Title: Saccharomyces cerevisiae PET10 – Protein PET10 [P36139]

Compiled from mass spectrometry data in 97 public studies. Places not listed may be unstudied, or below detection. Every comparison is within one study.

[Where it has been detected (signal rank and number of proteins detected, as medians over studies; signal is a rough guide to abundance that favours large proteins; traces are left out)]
- meiotic cells — no. 110 of 2600 (1 study)
- colonies — no. 300 of 2500 (1 study)
- cultured cells — no. 600 of 3200 (77 studies, middle half 370 to 910)
- yeast bread (Triticum aestivum with Saccharomyces cerevisiae) — no. 760 of 1400 (1 study)

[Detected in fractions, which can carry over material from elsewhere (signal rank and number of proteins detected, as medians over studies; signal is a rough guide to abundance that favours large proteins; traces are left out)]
- cultured cells, vacuolar membrane — no. 150 of 2600 (1 study)
- cultured cells, 1,000 g pellet — no. 320 of 3900 (1 study)
- cultured cells, vacuoles — no. 210 of 1600 (4 studies, 29 to 240)
- cultured cells, carbonate-washed membranes — no. 300 of 2900 (1 study)
- cultured cells, 3,000 g pellet — no. 380 of 3900 (1 study)
- cultured cells, insoluble fraction — no. 330 of 2800 (1 study)
- cultured cells, 6,000 g pellet — no. 410 of 4000 (1 study)
- cultured cells, 12,000 g pellet — no. 400 of 3600 (1 study)
- cultured cells, 24,000 g pellet — no. 500 of 3400 (1 study)
- cultured cells, ER membranes, Rtn1 immunoisolation — no. 400 of 1600 (1 study)
- cultured cells, mitochondria — no. 540 of 2900 (4 studies, 380 to 780)
- cultured cells, crude membranes — no. 680 of 3500 (1 study)
- cultured cells, nucleus — no. 950 of 3300 (1 study)

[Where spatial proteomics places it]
- lipid droplet — yeast cells

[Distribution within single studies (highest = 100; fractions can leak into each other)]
- fractions of cultured cells: ER membranes, Rtn1 immunoisolation 100, carbonate-washed membranes 83, whole 44, crude membranes 38
- fractions of cultured cells: 30 kDa filter retentate 100, 100 kDa filter retentate 78, 50 kDa filter retentate 34
- fractions of cultured cells: 1,000 g pellet 100, 3,000 g pellet 86, 6,000 g pellet 59, 12,000 g pellet 44, down to 78,000 g pellet 1

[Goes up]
- stationary phase vs logarithmic phase, both in YPD medium, in Saccharomyces cerevisiae cells: 10× (n=2)
- tunicamycin (4 h) vs untreated, in wild-type Saccharomyces cerevisiae cells grown in SCD medium: 3× (n=4)
- rpn4 deletion vs wild type, both untreated, in wild-type Saccharomyces cerevisiae cells grown in SCD medium: 1.5× (n=4)
- tunicamycin (4 h) vs untreated, in rpn4 deletion cells, in wild-type Saccharomyces cerevisiae cells grown in SCD medium: 2.2× (n=4)
- 37 °C for 30 min then recovery at 25 °C vs 25 °C, in soluble fraction of Saccharomyces cerevisiae cultures: 2.8× (n=3)
- nitrogen limitation (C/N 30) vs carbon limitation, in Saccharomyces cerevisiae chemostat cultures at dilution rate 0.2 per hour: 4.5× (n=2)
- nitrogen limitation (C/N 50) vs carbon limitation, in Saccharomyces cerevisiae chemostat cultures at dilution rate 0.2 per hour: 5.5× (n=2)
- nitrogen limitation (C/N 115) vs carbon limitation, in Saccharomyces cerevisiae chemostat cultures at dilution rate 0.2 per hour: 5.9× (n=2)
- NatB catalytic subunit (naa20) knockout vs wild type, both in synthetic complete medium at 30 °C, in BY4741 yeast cells: 2.2× (n=4)
- heat stress 37 °C for 30 min vs 25 °C, both with bortezomib, in Saccharomyces cerevisiae cells in culture, treated with bortezomib: 1.9× (n=3)
- ups1Δ vs wild type, in Saccharomyces cerevisiae cells grown in synthetic complete glucose medium: 2.5× (n=4)
- 5 h vs 0 h in sporulation medium, in diploid SK1 budding yeast cells: 1.7× (n=3)
- 10 h vs 0 h in sporulation medium, in diploid SK1 budding yeast cells: 1.7× (n=3)
- rrp6 deletion vs wild type, both naive, in Saccharomyces cerevisiae BY4741 rrp6 deletion cells vs Saccharomyces cerevisiae BY4741 wild-type cells: 1.6× (n=4)
- 41°C for 4 h vs 25°C, in wild-type, in Saccharomyces cerevisiae BY4741 cells grown in YPD: 3.6× (n=3)
- 2 h glycerol at 37°C vs glucose, wild type, in Saccharomyces cerevisiae BY4741 cells: 4× (n=4)
- 2 ug/ml tunicamycin (3 h) vs untreated, in whole-cell homogenate of Saccharomyces cerevisiae (strain SSY122) cells grown in SCD medium: 2.2× (n=3)
- ethanol vs glucose as carbon source, wild type, in Saccharomyces cerevisiae cells: 5.6× (n=4)
- PSD1 overexpression import stress vs no stress, in whole-cell lysates of W303 yeast expressing V5-Pdr3: 1.9× (n=3)
- oleate vs glucose as carbon source, in whole cells of Saccharomyces cerevisiae strain BY4741: 1.8× (n=4)
- prior heat shock vs no heat shock, 1 h glucose starvation, in haploid Saccharomyces cerevisiae cells grown in SCD medium: 1.5× (n=4)
- prior heat shock vs no heat shock, 20 h glucose starvation, in haploid Saccharomyces cerevisiae cells grown in SCD medium: 2.1× (n=4)

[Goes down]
- whi2 deletion vs wild type, in Saccharomyces cerevisiae P1 strain colonies grown 4 days on GMA medium: 1.6× (n=3)
- psr1 psr2 double deletion vs wild type, in Saccharomyces cerevisiae P1 strain colonies grown 4 days on GMA medium: 1.6× (n=3)
- NatA knockout vs wild type, both grown on glycerol, in BY4741 yeast cells: 1.6× (n=3)
- two-compartment scale-down system with glucose gradients vs single well-mixed chemostat, in glucose-limited chemostat cultures of Saccharomyces cerevisiae CEN.PK113-7D: 2× (n=18)
- 42 °C for 60 min vs 25 °C, Hsf1-depleted Msn2/4-deleted cells, in Saccharomyces cerevisiae cells: 1.6× (n=3)
- 37 °C for 60 min vs 25 °C, Hsf1-depleted Msn2/4-deleted cells, in Saccharomyces cerevisiae cells: 1.6× (n=3)
- Hsf1 depletion with Msn2/Msn4 deletion vs wild type, at 37 °C for 60 min, in Saccharomyces cerevisiae cells: 1.6× (n=3)
- Hsf1 depletion with Msn2/Msn4 deletion vs control strain, at 37 °C for 30 min, in Saccharomyces cerevisiae anchor-away strain cells: 1.5× (n=3)
- 2 h recovery vs YPE growth, wild type, in Saccharomyces cerevisiae cells: 2× (n=3)
- spe1 deletion vs wild type, both under 6 h nitrogen starvation, in Saccharomyces cerevisiae BY4741 yeast cells: 2× (n=4)
- PMR1 deletion vs wild type, in Saccharomyces cerevisiae cells grown on synthetic minimal glucose medium for 24 h: 1.4× (n=3)
- pho81 deletion vs wild type, both under phosphate starvation, in Saccharomyces cerevisiae W303-derived yeast cells: 1.6× (n=3)
- atg13 pho81 double deletion vs wild type, both under phosphate starvation, in Saccharomyces cerevisiae W303-derived yeast cells: 1.6× (n=3)
- atg13 deletion vs wild type, both under nitrogen starvation, in Saccharomyces cerevisiae W303-derived yeast cells: 1.8× (n=3)
- atg13 pho81 double deletion vs wild type, both under nitrogen starvation, in Saccharomyces cerevisiae W303-derived yeast cells: 1.8× (n=3)

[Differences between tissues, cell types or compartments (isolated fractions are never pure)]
- Elo3-isolated ER membranes vs whole cell lysate, in Saccharomyces cerevisiae cells expressing Elo3 bait grown in SCD complete medium: 2.4× higher (n=3)
- Rtn1-isolated ER membranes vs whole cell lysate, in Saccharomyces cerevisiae cells expressing Rtn1 bait grown in SCD complete medium: 2.7× higher (n=3)

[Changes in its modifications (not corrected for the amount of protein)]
- S179 phosphorylation (P36139): rim15 deletion vs wild type, both treated with rapamycin for 1 h, in Saccharomyces cerevisiae cells grown in synthetic dextrose complete medium: 4.3× lower (n=3)
- S179 phosphorylation (P36139): nitrogen starvation vs exponential growth, wild type, in Saccharomyces cerevisiae wild-type cells grown in synthetic dextrose complete medium: 2.1× lower (n=6)